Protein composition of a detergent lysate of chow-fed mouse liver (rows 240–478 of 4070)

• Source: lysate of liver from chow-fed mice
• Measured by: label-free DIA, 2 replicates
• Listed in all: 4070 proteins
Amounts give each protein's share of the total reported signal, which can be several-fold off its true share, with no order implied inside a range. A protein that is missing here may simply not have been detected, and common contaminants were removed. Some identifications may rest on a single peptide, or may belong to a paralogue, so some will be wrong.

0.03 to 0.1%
Aadac (Arylacetamide deacetylase); Aadat (Kynurenine/alpha-aminoadipate aminotransferase, mitochondrial); Acaa1a (3-ketoacyl-CoA thiolase A, peroxisomal); Acot13 (Acyl-coenzyme A thioesterase 13); Acox2 (Peroxisomal acyl-coenzyme A oxidase 2); Acsm5 (Acyl-coenzyme A synthetase ACSM5, mitochondrial); Agmat (Guanidino acid hydrolase, mitochondrial); Agxt (Alanine--glyoxylate aminotransferase); Agxt2 (Alanine--glyoxylate aminotransferase 2, mitochondrial); Ahsg (Alpha-2-HS-glycoprotein); Akr1c13 (Aldo-keto reductase family 1 member C13); Akr1c19; Alad (Delta-aminolevulinic acid dehydratase); Aldh1a7 (Aldehyde dehydrogenase, cytosolic 1); Aldh1b1 (Aldehyde dehydrogenase X, mitochondrial); Aldh3a2 (Aldehyde dehydrogenase family 3 member A2); Aldh5a1 (Succinate-semialdehyde dehydrogenase, mitochondrial); Anxa6 (Annexin A6); Apoe (Apolipoprotein E); Arhgdia (Rho GDP-dissociation inhibitor 1); Aspdh (Aspartate dehydrogenase domain-containing protein); Atp5mk (ATP synthase F(0) complex subunit k, mitochondrial); Atp5pb (ATP synthase peripheral stalk subunit b, mitochondrial); Baat (Bile acid-CoA:amino acid N-acyltransferase); Bckdha (2-oxoisovalerate dehydrogenase subunit alpha, mitochondrial); Bdh1 (D-beta-hydroxybutyrate dehydrogenase, mitochondrial); Ca2 (Carbonic anhydrase 2); Cbr3 (Carbonyl reductase [NADPH] 3).
Cbs (Cystathionine beta-synthase); Ces2e (Pyrethroid hydrolase Ces2e); Ces3b (Carboxylesterase 3B); Cfl1 (Cofilin-1); Cmbl (Carboxymethylenebutenolidase homolog); Coq8a (Atypical kinase COQ8A, mitochondrial); Cox4i1 (Cytochrome c oxidase subunit 4 isoform 1, mitochondrial); Cox5a (Cytochrome c oxidase subunit 5A, mitochondrial); Cox6c (Cytochrome c oxidase subunit 6C); Cox7a2 (Cytochrome c oxidase subunit 7A2, mitochondrial); Creg1 (Protein CREG1); Cryz (Quinone oxidoreductase); Ctsh (Pro-cathepsin H); Ctsz (Cathepsin Z); Cyb5r3 (NADH-cytochrome b5 reductase 3); Cyp27a1 (Sterol 26-hydroxylase, mitochondrial); Cyp2c29 (Cytochrome P450 2C29); Cyp2c50 (Cytochrome P450 2C50); Cyp2f2 (Cytochrome P450 2F2); Dbt (Lipoamide acyltransferase component of branched-chain alpha-keto acid dehydrogenase complex, mitochondrial); Ddah1 (N(G),N(G)-dimethylarginine dimethylaminohydrolase 1); Dhfr (Dihydrofolate reductase); Dhrs1 (Dehydrogenase/reductase SDR family member 1); Dhrs4 (Dehydrogenase/reductase SDR family member 4); Dlat (Dihydrolipoyllysine-residue acetyltransferase component of pyruvate dehydrogenase complex, mitochondrial); Dpys (Dihydropyrimidinase); Dstn (Destrin); Dzank1 (Double zinc ribbon and ankyrin repeat-containing protein 1).
Ech1 (Delta(3,5)-Delta(2,4)-dienoyl-CoA isomerase, mitochondrial); Echdc3 (Enoyl-CoA hydratase domain-containing protein 3, mitochondrial); Eef1d (Elongation factor 1-delta); Eef1g (Elongation factor 1-gamma); Etfdh (Electron transfer flavoprotein-ubiquinone oxidoreductase, mitochondrial); Fkbp2 (Peptidyl-prolyl cis-trans isomerase FKBP2); Fth1 (Ferritin heavy chain); Ftl1 (Ferritin light chain 1); Galm (Galactose mutarotase); Gamt (Guanidinoacetate N-methyltransferase); Gatd3 (Glutamine amidotransferase-like class 1 domain-containing protein 3, mitochondrial); Gbe1 (1,4-alpha-glucan-branching enzyme); Gcat (2-amino-3-ketobutyrate coenzyme A ligase, mitochondrial); Gchfr (GTP cyclohydrolase 1 feedback regulatory protein); Gclc (Glutamate--cysteine ligase catalytic subunit); Gclm (Glutamate--cysteine ligase regulatory subunit); Gdi2 (Rab GDP dissociation inhibitor beta); Gls2 (Glutaminase liver isoform, mitochondrial); Glyctk (Glycerate kinase); Gpt2 (Alanine aminotransferase 2); Gss (Glutathione synthetase); Gstk1 (Glutathione S-transferase kappa 1); Gstm3 (Glutathione S-transferase Mu 3); Gstm6 (Glutathione S-transferase Mu 6); Gulo (L-gulonolactone oxidase); Gys2 (Glycogen [starch] synthase, liver); Hagh (Hydroxyacylglutathione hydrolase, mitochondrial); Hibch (3-hydroxyisobutyryl-CoA hydrolase, mitochondrial).
Hnrnpk (Heterogeneous nuclear ribonucleoprotein K); Hoga1 (4-hydroxy-2-oxoglutarate aldolase, mitochondrial); Hsd11b1 (11-beta-hydroxysteroid dehydrogenase 1); Hsd17b13 (17-beta-hydroxysteroid dehydrogenase 13); Hyou1 (Hypoxia up-regulated protein 1); Iah1 (Isoamyl acetate-hydrolyzing esterase 1 homolog); Krt8 (Keratin, type II cytoskeletal 8); Lamp2 (Lysosome-associated membrane glycoprotein 2); Lcp1 (Plastin-2); Ldhd (Probable D-lactate dehydrogenase, mitochondrial); Lgmn (Legumain); Lonp1 (Lon protease homolog, mitochondrial); Lypla1 (Acyl-protein thioesterase 1); Marf1 (Meiosis regulator and mRNA stability factor 1); Mettl26 (Methyltransferase-like 26); Mmut (Methylmalonyl-CoA mutase, mitochondrial); Mpst (3-mercaptopyruvate sulfurtransferase); Mup20 (Major urinary protein 20); Naprt (Nicotinate phosphoribosyltransferase); Naxe (NAD(P)H-hydrate epimerase); Ndufa4 (Cytochrome c oxidase subunit NDUFA4); Nit1 (Deaminated glutathione amidase); Nit2 (Omega-amidase NIT2); Npepl1 (Probable aminopeptidase NPEPL1); Nqo2 (Ribosyldihydronicotinamide dehydrogenase [quinone]); Ola1 (Obg-like ATPase 1); Pcbp1 (Poly(rC)-binding protein 1); Pcca (Propionyl-CoA carboxylase alpha chain, mitochondrial).
Pccb (Propionyl-CoA carboxylase beta chain, mitochondrial); Pck1 (Phosphoenolpyruvate carboxykinase, cytosolic [GTP]); Pdha1 (Pyruvate dehydrogenase E1 component subunit alpha, somatic form, mitochondrial); Pdhb (Pyruvate dehydrogenase E1 component subunit beta, mitochondrial); Pdia6 (Protein disulfide-isomerase A6); Pecr (Peroxisomal trans-2-enoyl-CoA reductase); Pgls (6-phosphogluconolactonase); Pgrmc1 (Membrane-associated progesterone receptor component 1); Phyh (Phytanoyl-CoA dioxygenase, peroxisomal); Pnp (Purine nucleoside phosphorylase); Pnpo (Pyridoxine-5'-phosphate oxidase); Polr3h (DNA-directed RNA polymerase III subunit RPC8); Pon1 (Serum paraoxonase/arylesterase 1); Ppib (Peptidyl-prolyl cis-trans isomerase B); Prodh (Proline dehydrogenase 1, mitochondrial); Psma1 (Proteasome subunit alpha type-1); Psmb2 (Proteasome subunit beta type-2); Psmb6 (Proteasome subunit beta type-6); Psme1 (Proteasome activator complex subunit 1); Ptges3 (Prostaglandin E synthase 3); Pzp (Pregnancy zone protein); Rdh7 (Retinol dehydrogenase 7); Reep6 (Receptor expression-enhancing protein 6); Rnh1 (Ribonuclease inhibitor); Rpl10a (Large ribosomal subunit protein uL1); Rpl12 (Large ribosomal subunit protein uL11); Rpl22 (Large ribosomal subunit protein eL22); Rpl26 (Large ribosomal subunit protein uL24).
Rpl27a (Large ribosomal subunit protein uL15); Rpl6 (Large ribosomal subunit protein eL6); Rplp2 (Large ribosomal subunit protein P2); Rps12 (Small ribosomal subunit protein eS12); Rps20 (Small ribosomal subunit protein uS10); Rps21 (Small ribosomal subunit protein eS21); Rps24 (Small ribosomal subunit protein eS24); Rps25 (Small ribosomal subunit protein eS25); Rps28 (Small ribosomal subunit protein eS28); Rps5 (Small ribosomal subunit protein uS7); Rps7 (Small ribosomal subunit protein eS7); Rps8 (Small ribosomal subunit protein eS8); Rps9 (Small ribosomal subunit protein uS4); Rpsa (Small ribosomal subunit protein uS2); Sar1b (Small COPII coat GTPase SAR1B); Sdha (Succinate dehydrogenase [ubiquinone] flavoprotein subunit, mitochondrial); Sdhb (Succinate dehydrogenase [ubiquinone] iron-sulfur subunit, mitochondrial); Sec14l4 (SEC14-like protein 4); Selenbp2 (Selenium-binding protein 2); Shmt1 (Serine hydroxymethyltransferase, cytosolic); Slc25a3 (Solute carrier family 25 member 3); Slc25a4 (ADP/ATP translocase 1); Snd1 (Staphylococcal nuclease domain-containing protein 1); Stip1 (Stress-induced-phosphoprotein 1); Sult1d1 (Sulfotransferase 1 family member D1); Suox (Sulfite oxidase, mitochondrial); Taldo1 (Transaldolase); Tf (Serotransferrin).
Thrsp (Thyroid hormone-inducible hepatic protein); Timm13 (Mitochondrial import inner membrane translocase subunit Tim13); Tmem205 (Transmembrane protein 205); Trap1 (Heat shock protein 75 kDa, mitochondrial); Ttc36 (Tetratricopeptide repeat protein 36); Ttc38 (Tetratricopeptide repeat protein 38); Tubb2a (Tubulin beta-2A chain); Tubb3 (Tubulin beta-3 chain); Tubb4b (Tubulin beta-4B chain); Tubb5 (Tubulin beta-5 chain); Uba1 (Ubiquitin-like modifier-activating enzyme 1); Ugt2b1; Ugt2b36; Uox (Uricase); Uqcrc1 (Cytochrome b-c1 complex subunit 1, mitochondrial); Xylb (Xylulose kinase); Ywhae (14-3-3 protein epsilon); Ywhag (14-3-3 protein gamma).

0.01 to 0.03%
Aacs (Acetoacetyl-CoA synthetase); Acad8 (Isobutyryl-CoA dehydrogenase, mitochondrial); Acss2 (Acetyl-coenzyme A synthetase, cytoplasmic); Agl; Amacr (Alpha-methylacyl-CoA racemase); B2m (Beta-2-microglobulin); Bckdhb (2-oxoisovalerate dehydrogenase subunit beta, mitochondrial); C3 (Complement C3).
Cct3 (T-complex protein 1 subunit gamma); Chdh (Choline dehydrogenase, mitochondrial); Cnpy2 (Protein canopy homolog 2); Coasy (Bifunctional coenzyme A synthase); Crot (Peroxisomal carnitine O-octanoyltransferase); Cyp4a14 (Cytochrome P450 4A14); Dcxr (L-xylulose reductase); Decr2 (Peroxisomal 2,4-dienoyl-CoA reductase [(3E)-enoyl-CoA-producing]).
Dpyd (Dihydropyrimidine dehydrogenase [NADP(+)]); Echdc1 (Ethylmalonyl-CoA decarboxylase); Eif4a1 (Eukaryotic initiation factor 4A-I); Fgg (Fibrinogen gamma chain); Fmo1 (Flavin-containing monooxygenase 1); Ganab (Neutral alpha-glucosidase AB); Gc (Vitamin D-binding protein); Gk (Glycerol kinase).
Iqgap2 (Ras GTPase-activating-like protein IQGAP2); Isoc1 (Isochorismatase domain-containing protein 1); Kynu (Kynureninase); Myl6 (Myosin light polypeptide 6); Nampt (Nicotinamide phosphoribosyltransferase); Nme1 (Nucleoside diphosphate kinase A); Paics (Bifunctional phosphoribosylaminoimidazole carboxylase/phosphoribosylaminoimidazole succinocarboxamide synthetase); Papss2 (Bifunctional 3'-phosphoadenosine 5'-phosphosulfate synthase 2).
Pdia4 (Protein disulfide-isomerase A4); Plpbp (Pyridoxal phosphate homeostasis protein); Por (NADPH--cytochrome P450 reductase); Psma3 (Proteasome subunit alpha type-3); Psma4 (Proteasome subunit alpha type-4); Psmb4 (Proteasome subunit beta type-4); Psmc6 (26S proteasome regulatory subunit 10B); Rab15 (Ras-related protein Rab-15).
Rack1 (Small ribosomal subunit protein RACK1); Rpl19 (Large ribosomal subunit protein eL19); Rpl36 (Large ribosomal subunit protein eL36); Rpl4 (Large ribosomal subunit protein uL4); Rps13 (Small ribosomal subunit protein uS15); Rps15a (Small ribosomal subunit protein uS8); Rps3 (Small ribosomal subunit protein uS3); Rrbp1 (Ribosome-binding protein 1).
Slc27a5 (Long-chain fatty acid transport protein 5); St13 (Hsc70-interacting protein); Ttpa (Alpha-tocopherol transfer protein); Ube2n (Ubiquitin-conjugating enzyme E2 N); Upb1 (Beta-ureidopropionase).